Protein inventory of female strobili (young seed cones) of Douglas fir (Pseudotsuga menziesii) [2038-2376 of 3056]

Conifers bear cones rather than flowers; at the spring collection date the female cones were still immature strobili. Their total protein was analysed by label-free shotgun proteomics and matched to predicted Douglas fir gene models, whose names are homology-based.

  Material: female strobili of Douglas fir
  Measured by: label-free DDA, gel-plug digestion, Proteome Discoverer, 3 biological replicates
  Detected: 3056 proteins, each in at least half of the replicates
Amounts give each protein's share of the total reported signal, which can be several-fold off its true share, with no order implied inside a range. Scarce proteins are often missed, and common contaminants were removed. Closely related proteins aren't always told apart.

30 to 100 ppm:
  PSME_00000032-RA – probable GPI-anchored adhesin-like protein PGA55 isoform X2
  PSME_00000157-RA – UDP-glucuronate 4-epimerase 3
  PSME_00000179-RA – ADP-ribosylation factor GTPase-activating protein AGD7
  PSME_00000217-RA – rab family GTPase
  PSME_00000477-RA – chaperone protein ClpB1
  PSME_00000653-RA – catalytic, putative
  PSME_00000791-RA – putative oxidoreductase C1F5.03c
  PSME_00001141-RA – cystatin-1 isoform X1
  PSME_00001293-RA – protein FLX-like 2
  PSME_00001415-RA – argininosuccinate lyase, chloroplastic
  PSME_00001596-RA – PERQ amino acid-rich with GYF domain-containing protein 2, putative isoform 1
  PSME_00001895-RA – protein notum homolog isoform X1
  PSME_00002052-RA – Polymerase/histidinol phosphatase-like
  PSME_00002123-RA – DNA damage-binding protein 1
  PSME_00002377-RA
  PSME_00002662-RA – 60S ribosomal export protein NMD3
  PSME_00002749-RA – zinc-finger homeodomain protein 4-like
  PSME_00002859-RA – elongation factor Ts, mitochondrial
  PSME_00003126-RA – UDP-glucose:glycoprotein glucosyltransferase-like
  PSME_00003289-RA – CCR4-NOT transcription complex subunit 1-like
  PSME_00003381-RA – senescence/dehydration-associated protein
  PSME_00003498-RA – protein MEMO1 homolog
  PSME_00003586-RA – probable phosphoribosylformylglycinamidine synthase, chloroplastic/mitochondrial
  PSME_00003705-RA – flowering time control protein FCA isoform X2
  PSME_00003809-RA – Maf protein-like protein
  PSME_00003888-RA – ER membrane protein complex subunit 1
  PSME_00003972-RA – ABC transporter F family member 3
  PSME_00004026-RA – alanine:glyoxylate aminotransferase 2 family protein
  PSME_00004056-RA – polypyrimidine tract-binding protein homolog 3 isoform X1
  PSME_00004165-RA – eukaryotic translation initiation factor 4G-like
  PSME_00004217-RA – mannosyl-oligosaccharide 1,2-alpha-mannosidase MNS3 isoform X2
  PSME_00005255-RA – ribulose-phosphate 3-epimerase, chloroplastic
  PSME_00005312-RA – proteinaceous RNase P 1, chloroplastic/mitochondrial-like
  PSME_00005540-RA – probably inactive leucine-rich repeat receptor-like protein kinase IMK2
  PSME_00005934-RA – cysteine--tRNA ligase, cytoplasmic isoform X2
  PSME_00006153-RA – transmembrane 9 superfamily member 4-like
  PSME_00006399-RA – 5'-adenylylsulfate reductase 3, chloroplastic
  PSME_00006462-RA – nucleolar and coiled-body phosphoprotein 1-like
  PSME_00006470-RA – methylthioribose-1-phosphate isomerase
  PSME_00006659-RA – heat shock 70 kDa protein 14-like
  PSME_00006759-RA – short-chain dehydrogenase reductase 2a
  PSME_00006851-RA – probable linoleate 9S-lipoxygenase 5 isoform X1
  PSME_00007049-RA – ADP,ATP carrier protein 1, mitochondrial-like
  PSME_00007228-RA – pumilio homolog 2-like
  PSME_00007299-RA – vacuolar protein sorting-associated protein 2 homolog 1
  PSME_00007303-RA – 2-methylene-furan-3-one reductase-like
  PSME_00007730-RA – protein atypical group
  PSME_00007734-RA – 65-kDa microtubule-associated protein 6
  PSME_00007922-RA – pectinesterase-like
  PSME_00008057-RA – zeta-carotene desaturase, chloroplastic/chromoplastic
  PSME_00008088-RA – LOW QUALITY PROTEIN: probable alanine--tRNA ligase, chloroplastic
  PSME_00008229-RA – chaperone protein dnaJ 15-like isoform X2
  PSME_00008265-RA – alpha carbonic anhydrase 7-like
  PSME_00009134-RA – Ku80 family protein
  PSME_00009260-RA
  PSME_00009823-RA – UDP-glycosyltransferase 74F2-like
  PSME_00010223-RA – tetraketide alpha-pyrone reductase 2-like
  PSME_00010295-RA – catalase isozyme 2-like
  PSME_00010361-RA – alpha-glucan water dikinase, chloroplastic-like
  PSME_00010698-RA – flap endonuclease-1, putative
  PSME_00011217-RA – exosome complex component RRP43-like
  PSME_00011739-RA – outer envelope protein 64, mitochondrial
  PSME_00011968-RA – hemiasterlin resistant protein 1
  PSME_00012184-RA – kinesin-13A
  PSME_00012287-RA – HMG1/2-like protein
  PSME_00012649-RA – laccase-13
  PSME_00013780-RA – pto-interacting protein 1
  PSME_00013870-RA – probable hydroxyacylglutathione hydrolase 2, chloroplast-like
  PSME_00013997-RA – L-ascorbate oxidase homolog
  PSME_00014007-RA – RNA polymerase II degradation factor 1-like isoform X3
  PSME_00014297-RA – topless-related protein 1 isoform X1
  PSME_00014407-RA – serine/threonine-protein phosphatase BSL1, partial
  PSME_00014444-RA – polyadenylate-binding protein RBP47B' isoform X2
  PSME_00014881-RA – plasma membrane-associated cation-binding protein 1
  PSME_00015567-RA – acid phosphatase survival protein SurE
  PSME_00015976-RA – FACT complex subunit SSRP1
  PSME_00016393-RA – ribosome maturation protein SBDS
  PSME_00016664-RA – WD repeat-containing protein 48
  PSME_00017209-RA – cyclin-dependent kinases regulatory subunit 1
  PSME_00017506-RA – branchpoint-bridging protein-like
  PSME_00017628-RA – H/ACA ribonucleoprotein complex subunit 2-like protein
  PSME_00017755-RA – DAG protein, chloroplastic
  PSME_00017836-RA – Expansin A1, ALPHA 1.2,EXPA1
  PSME_00018254-RA – oleoyl-acyl carrier protein thioesterase, chloroplastic
  PSME_00018406-RA – probable carboxylesterase 15
  PSME_00018556-RA – (DL)-glycerol-3-phosphatase 2 isoform X1
  PSME_00018691-RA – ATP-dependent Clp protease proteolytic subunit 2, mitochondrial-like
  PSME_00019029-RA – phosphoribosylaminoimidazole carboxylase, chloroplastic
  PSME_00019347-RA – nucleolar phosphoprotein, putative
  PSME_00019388-RA – nascent polypeptide-associated complex subunit alpha-like protein 1
  PSME_00019428-RA – probable nucleolar protein 5-2
  PSME_00019474-RA – protein WEAK CHLOROPLAST MOVEMENT UNDER BLUE LIGHT 1-like
  PSME_00019531-RA – LOW QUALITY PROTEIN: probable alkaline/neutral invertase D
  PSME_00019896-RA – tRNA (guanine-N(7)-)-methyltransferase
  PSME_00020578-RA – cell division control protein 48 homolog E-like
  PSME_00020691-RA – translation factor GUF1 homolog, chloroplastic
  PSME_00020959-RA – nucleolar protein 16
  PSME_00021084-RA – cysteine proteinase RD21a-like
  PSME_00021195-RA – E3 ubiquitin-protein ligase UPL4
  PSME_00021832-RA – casein kinase I isoform delta-like isoform X1
  PSME_00022836-RA – neutral ceramidase-like isoform X3
  PSME_00022970-RA – superkiller viralicidic activity 2-like 2
  PSME_00023010-RA – nuclear pore membrane glycoprotein 210
  PSME_00023028-RA – ABC transporter B family member 15-like
  PSME_00023615-RA – gamma tubulin
  PSME_00023621-RA – microtubule-associated protein TORTIFOLIA1-like
  PSME_00023683-RA – importin subunit beta-1
  PSME_00023958-RA – homoserine kinase
  PSME_00024088-RA – strictosidine synthase 3-like
  PSME_00024161-RA – adenosine kinase 2
  PSME_00024263-RA – mucin-19-like isoform X2
  PSME_00025131-RA – uncharacterized acetyltransferase At3g50280-like
  PSME_00025177-RA – adenine nucleotide transporter BT1, chloroplastic/mitochondrial
  PSME_00025314-RA – 3-ketoacyl-CoA thiolase 2, peroxisomal
  PSME_00025493-RA – TBC1 domain family member 13-like
  PSME_00025819-RA – dentin sialophosphoprotein-like isoform X3
  PSME_00026521-RA – E3 ubiquitin-protein ligase RING1-like
  PSME_00026580-RA – S-adenosylmethionine synthase 2
  PSME_00026624-RA – Stearoy-ACP desaturase
  PSME_00026748-RA – Multimeric translocon complex in the outer envelope membrane 132
  PSME_00026766-RA – RNA demethylase ALKBH5-like
  PSME_00026768-RA – prolyl endopeptidase-like
  PSME_00028941-RA – low-temperature-induced cysteine proteinase
  PSME_00029245-RA – zeaxanthin epoxidase, chloroplastic-like isoform X1
  PSME_00029411-RA – subtilisin-like protease SBT3.5
  PSME_00029681-RA – nifU-like N-terminal domain-containing protein
  PSME_00030771-RA – L-gulonolactone oxidase-like
  PSME_00030812-RA – 26S proteasome non-ATPase regulatory subunit 8 homolog A
  PSME_00031210-RA – protein EARLY RESPONSIVE TO DEHYDRATION 15-like
  PSME_00031342-RA – probable aldo-keto reductase 1-like
  PSME_00032578-RA – cinnamoyl-CoA reductase 1-like
  PSME_00033303-RA – Uncharacterized protein isoform 2
  PSME_00033888-RA – TIM-barrel signal transduction protein isoform 2
  PSME_00033902-RA – short-chain dehydrogenase reductase 2a
  PSME_00034024-RA – thiamine biosynthetic bifunctional enzyme TH1, chloroplastic isoform X2
  PSME_00034311-RA – glucan endo-1,3-beta-glucosidase 11-like isoform X1
  PSME_00034707-RA – isovaleryl-CoA dehydrogenase, mitochondrial
  PSME_00034982-RA – probable protein kinase At2g41970
  PSME_00034990-RA – zinc finger CCCH domain-containing protein 14-like
  PSME_00035192-RA – GPN-loop GTPase 1 homolog isoform X2
  PSME_00035259-RA – short-chain dehydrogenase reductase 2a-like
  PSME_00035279-RA – bifunctional L-3-cyanoalanine synthase/cysteine synthase 2, mitochondrial isoform X1
  PSME_00035998-RA – ras-related protein Rab11C
  PSME_00036090-RA – importin subunit beta-1
  PSME_00036140-RA – pheophorbide a oxygenase, chloroplastic
  PSME_00036156-RA – allene oxide synthase
  PSME_00036627-RA – transcription elongation factor s-II, putative
  PSME_00037609-RA – lipoamide acyltransferase component of branched-chain alpha-keto acid dehydrogenase complex, mitochondrial
  PSME_00038945-RA – UPF0603 protein At1g54780, chloroplastic
  PSME_00039551-RA – putative clathrin assembly protein At2g25430
  PSME_00040139-RA – SEC12-like protein 1
  PSME_00040188-RA – mitochondrial phosphate carrier protein 3, mitochondrial
  PSME_00040504-RA – thioredoxin domain-containing protein 9 homolog
  PSME_00041450-RA – UDP-glycosyltransferase 74F2-like
  PSME_00041528-RA – zeaxanthin epoxidase, chloroplastic isoform X3
  PSME_00042061-RA – NAD-dependent malic enzyme 62 kDa isoform, mitochondrial
  PSME_00042722-RA – UPF0678 fatty acid-binding protein-like protein At1g79260
  PSME_00043197-RA – ras-related protein RABA5c-like
  PSME_00043986-RA – Uncharacterized protein TCM_046763
  PSME_00043997-RA – ADP,ATP carrier protein 2, chloroplastic
  PSME_00044558-RA – chromo domain-containing protein LHP1
  PSME_00044683-RA – ran-binding protein 10-like isoform X2
  PSME_00044729-RA – persulfide dioxygenase ETHE1 homolog, mitochondrial isoform X3
  PSME_00044853-RA – 1-aminocyclopropane-1-carboxylate oxidase 5
  PSME_00045024-RA – probable aldo-keto reductase 4
  PSME_00045315-RA – protein CYPRO4
  PSME_00046440-RA – RNA polymerase II transcriptional coactivator KIWI
  PSME_00046769-RA – urease
  PSME_00047486-RA – methylcrotonoyl-CoA carboxylase beta chain, mitochondrial
  PSME_00047615-RA – phosphopantothenate--cysteine ligase 2
  PSME_00047618-RA – patellin-6
  PSME_00048060-RA – not_annotated
  PSME_00048425-RA – peptidyl-prolyl cis-trans isomerase CYP28, chloroplastic isoform X1
  PSME_00048726-RA – ABC transporter F family member 5
  PSME_00048747-RA – putative methyltransferase DDB_G0268948
  PSME_00048787-RA – peroxidase 40
  PSME_00049260-RA – low-temperature-induced 65 kDa protein-like
  PSME_00049459-RA – probable transcription factor PosF21
  PSME_00049875-RA – glucan endo-1,3-beta-glucosidase 13 isoform X1
  PSME_00050167-RA – cytochrome B5 isoform D
  PSME_00050230-RA – Uncharacterized oxidoreductase
  PSME_00050308-RA – thioredoxin F-type, chloroplastic-like
  PSME_00051096-RA
  PSME_00054191-RA – polygalacturonase-1 non-catalytic subunit beta-like
  PSME_00054700-RA – UDP-glycosyltransferase 85A2-like
  PSME_00055258-RA – kinesin light chain, putative
  PSME_00055415-RA – red chlorophyll catabolite reductase
  PSME_00055484-RA – cytochrome P450 76C1
  PSME_00055631-RA – putative germin-like protein 2-1
  PSME_00056352-RA – probable prefoldin subunit 2
  PSME_00056852-RA – trafficking protein particle complex subunit 12

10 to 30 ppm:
  KRHB1_HUMAN
  PSME_00000075-RA – alpha-mannosidase-like
  PSME_00000600-RA – COP9 signalosome complex subunit 6a
  PSME_00000982-RA – UPF0587 protein C1orf123
  PSME_00001080-RA – probable beta-D-xylosidase 5
  PSME_00001240-RA – myosin-9
  PSME_00001769-RA – probable phenylalanine--tRNA ligase alpha subunit isoform X1
  PSME_00001820-RA – probable transaldolase
  PSME_00001830-RA – 40S ribosomal protein S15a-1 isoform X1
  PSME_00001927-RA – alanine aminotransferase 2
  PSME_00002140-RA – actin
  PSME_00002590-RA – 4-hydroxy-tetrahydrodipicolinate synthase, chloroplastic-like
  PSME_00003039-RA – probable aquaporin PIP2-2
  PSME_00004352-RA
  PSME_00005016-RA – pyruvate dehydrogenase (acetyl-transferring) kinase, mitochondrial
  PSME_00005297-RA – probable inactive purple acid phosphatase 2
  PSME_00005305-RA – succinate dehydrogenase subunit 6, mitochondrial
  PSME_00005983-RA – caleosin isoform X1
  PSME_00006060-RA – nudix hydrolase 19, chloroplastic
  PSME_00006933-RA – polyadenylate-binding protein RBP47 isoform X2
  PSME_00007088-RA – probable phosphomevalonate kinase
  PSME_00007380-RA – probable adenylate kinase 1, chloroplastic
  PSME_00007699-RA – peroxidase 16-like
  PSME_00007835-RA – thioredoxin H-type-like
  PSME_00008314-RA – probable pectinesterase/pectinesterase inhibitor 51
  PSME_00008322-RA – probable pectinesterase/pectinesterase inhibitor 51
  PSME_00008384-RA – eukaryotic translation initiation factor 3 subunit M
  PSME_00008845-RA – elongation factor 1-gamma 2-like
  PSME_00009186-RA – structural maintenance of chromosomes protein 2-1
  PSME_00009567-RA – dynamin-related protein 3A
  PSME_00009974-RA – Cyanate hydratase, putative
  PSME_00010042-RA – antifungal protein ginkbilobin-2-like
  PSME_00010984-RA – enhancer of mRNA-decapping protein 4
  PSME_00011022-RA – NHP2-like protein 1 isoform X2
  PSME_00011131-RA – acetolactate synthase 3, chloroplastic
  PSME_00011146-RA – alpha-L-fucosidase 2
  PSME_00011211-RA – eukaryotic translation initiation factor 3 subunit E-like
  PSME_00011871-RA – FAD synthase
  PSME_00012408-RA – DNA-directed RNA polymerase I subunit rpa49
  PSME_00012569-RA – Chain A family protein
  PSME_00012675-RA – GDSL esterase/lipase At4g01130
  PSME_00013306-RA – translation initiation factor IF-2, chloroplastic isoform X1
  PSME_00013340-RA – serine/threonine-protein kinase HT1
  PSME_00013572-RA – BAG family molecular chaperone regulator 1
  PSME_00014323-RA – alpha-dioxygenase 1-like
  PSME_00014408-RA – serine/threonine-protein phosphatase BSL1 homolog isoform X2
  PSME_00014467-RA – protein CYPRO4
  PSME_00015161-RA – protein FAM98B
  PSME_00015393-RA – coatomer subunit beta-1
  PSME_00016192-RA – DNA-damage-repair/toleration protein DRT111, chloroplastic
  PSME_00016221-RA – alcohol dehydrogenase 3
  PSME_00016462-RA – peroxidase 72-like
  PSME_00016967-RA – NADH dehydrogenase
  PSME_00017116-RA – lipase-like PAD4
  PSME_00017472-RA – large proline-rich protein BAG6-like
  PSME_00017753-RA – glycerophosphodiester phosphodiesterase GDPDL3 isoform X1
  PSME_00018022-RA – protein TIC 22, chloroplastic
  PSME_00018060-RA – programmed cell death protein 4-like
  PSME_00018130-RA – zinc finger protein 622 isoform X1
  PSME_00018255-RA – oleoyl-acyl carrier protein thioesterase 2, chloroplastic
  PSME_00018336-RA – alpha-galactosidase
  PSME_00019030-RA
  PSME_00019846-RA – endoribonuclease Dicer homolog 2a-like isoform X5
  PSME_00019854-RA – lipase-like PAD4
  PSME_00019923-RA – peroxidase 31
  PSME_00019984-RA – serine/arginine-rich-splicing factor SR34-like
  PSME_00022417-RA – protein FLX-like 1
  PSME_00022499-RA – methionine S-methyltransferase
  PSME_00023140-RA – purple acid phosphatase 23 isoform X2
  PSME_00023444-RA – peptidase family protein
  PSME_00023563-RA – Core-2/I-branching beta-1,6-N-acetylglucosaminyltransferase family protein
  PSME_00024021-RA – eukaryotic translation initiation factor 3 subunit L-like
  PSME_00024503-RA – 4-coumarate--CoA ligase-like 10
  PSME_00024602-RA – patellin-3
  PSME_00024729-RA – LOW QUALITY PROTEIN: serine carboxypeptidase 2-like
  PSME_00025367-RA – succinate dehydrogenase subunit 5, mitochondrial
  PSME_00026021-RA – carboxypeptidase Y-like
  PSME_00026375-RA – protein disulfide oxidoreductase, putative
  PSME_00027585-RA – peroxisomal primary amine oxidase
  PSME_00027723-RA – aldehyde dehydrogenase family 3 member H1-like isoform X2
  PSME_00027808-RA – 3-dehydroquinate synthase, chloroplastic-like
  PSME_00028525-RA – bifunctional protein FolD 4, chloroplastic isoform X1
  PSME_00028685-RA – outer envelope pore protein 16-3, chloroplastic/mitochondrial
  PSME_00028776-RA
  PSME_00028795-RA – Zinc finger protein, putative
  PSME_00028970-RA – peroxisomal (S)-2-hydroxy-acid oxidase GLO4-like
  PSME_00029376-RA – lipoxygenase 6, chloroplastic
  PSME_00029479-RA – nephrocystin-3
  PSME_00030564-RA – probable cytosolic oligopeptidase A
  PSME_00030911-RA – Nuclear transport factor 2 (NTF2) family protein
  PSME_00030982-RA – probable acyl-CoA dehydrogenase IBR3
  PSME_00031614-RA – heat shock 70 kDa protein, mitochondrial-like
  PSME_00031685-RA – brefeldin A-inhibited guanine nucleotide-exchange protein 2
  PSME_00031690-RA – transcription factor BTF3 homolog 4-like isoform X1
  PSME_00031767-RA – Zinc finger and BTB domain-containing protein 11 isoform 2, partial
  PSME_00032499-RA – CCR4-NOT transcription complex subunit 1-like isoform X3
  PSME_00032582-RA – long chain base biosynthesis protein 2a
  PSME_00032882-RA – bifunctional riboflavin kinase/FMN phosphatase
  PSME_00033129-RA – phosphoinositide phospholipase C 2
  PSME_00033945-RA – aspartic proteinase nepenthesin-2
  PSME_00034275-RA – dnaJ protein P58IPK homolog
  PSME_00034384-RA – Isocitrate/isopropylmalate dehydrogenase family protein isoform 1
  PSME_00034692-RA – DEAD-box ATP-dependent RNA helicase 37-like
  PSME_00035705-RA – arginine biosynthesis bifunctional protein ArgJ, chloroplastic
  PSME_00035741-RA – Calmodulin-binding protein isoform 1
  PSME_00035795-RA – phosphate metabolism protein 8-like
  PSME_00036137-RA – PI-PLC X domain-containing protein At5g67130
  PSME_00037349-RA – spartin-like
  PSME_00037418-RA – mavicyanin
  PSME_00037658-RA – 50S ribosomal protein HLP, mitochondrial
  PSME_00038507-RA – BON1-associated protein 2
  PSME_00038982-RA – pyrophosphate-energized vacuolar membrane proton pump-like
  PSME_00039171-RA – haloacid dehalogenase-like hydrolase domain-containing protein 3
  PSME_00039652-RA – LOW QUALITY PROTEIN: transcription initiation factor IIF subunit alpha-like
  PSME_00039681-RA – Nucleotide-diphospho-sugar transferase family protein
  PSME_00039947-RA – translation initiation factor eIF-2B subunit delta
  PSME_00040673-RA – Uncharacterized protein isoform 1
  PSME_00041350-RA – glyoxylate/succinic semialdehyde reductase 2, chloroplastic
  PSME_00041704-RA – UDP-glycosyltransferase 74E1
  PSME_00042852-RA – thymidylate kinase isoform X2
  PSME_00042988-RA – acyl-coenzyme A oxidase 3, peroxisomal-like
  PSME_00043294-RA – 20 kDa chaperonin, chloroplastic
  PSME_00043417-RA – probable 6-phosphogluconolactonase 4, chloroplastic-like
  PSME_00043770-RA – ADP-ribosylation factor-like protein 8B
  PSME_00043898-RA – L-arabinokinase
  PSME_00043968-RA – pectinesterase
  PSME_00044482-RA – Uncharacterized protein isoform 1
  PSME_00045596-RA – reticulocalbin-1
  PSME_00045666-RA – primary amine oxidase-like
  PSME_00045694-RA – caffeoylshikimate esterase
  PSME_00046448-RA – 2-oxoglutarate-iron(II)-dependent oxygenase
  PSME_00047690-RA – ubiquitin-conjugating enzyme E2 variant 1C isoform X2
  PSME_00047699-RA – probable sarcosine oxidase
  PSME_00047761-RA – Momilactone A synthase
  PSME_00048048-RA – probable serine/threonine-protein kinase mps1
  PSME_00048112-RA – thylakoid lumenal 15 kDa protein 1, chloroplastic
  PSME_00048542-RA – peroxidase 17-like
  PSME_00048684-RA – Phosphatase yidA, putative
  PSME_00049782-RA – protein STABILIZED1
  PSME_00049784-RA – light-regulated protein
  PSME_00049880-RA – nuclear pore complex protein NUP93A
  PSME_00052158-RA – glutathione S-transferase U17-like
  PSME_00052788-RA – 2-methylene-furan-3-one reductase-like
  PSME_00052854-RA – elongation factor Tu, chloroplastic-like
  PSME_00054060-RA – uninformative
  PSME_00054207-RA – Late embryogenesis abundant protein-related / LEA protein-related, putative
  PSME_00055141-RA – heat shock 22 kDa protein, mitochondrial isoform X1
  PSME_00056127-RA – acetyl-CoA carboxylase beta subunit (chloroplast)